# Coro6 – Coronin in Mesocricetus auratus

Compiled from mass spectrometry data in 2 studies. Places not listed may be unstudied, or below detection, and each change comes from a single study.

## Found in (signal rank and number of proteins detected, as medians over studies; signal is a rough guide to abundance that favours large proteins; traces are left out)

inferior colliculus — rank 2900 of 5000 (1 study)
BHK-21 cells — rank 4900 of 7000 (1 study)

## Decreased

hamster BHK-21 fibroblast cells; 4 °C cold exposure vs 37 °C: 1.3x (n=4)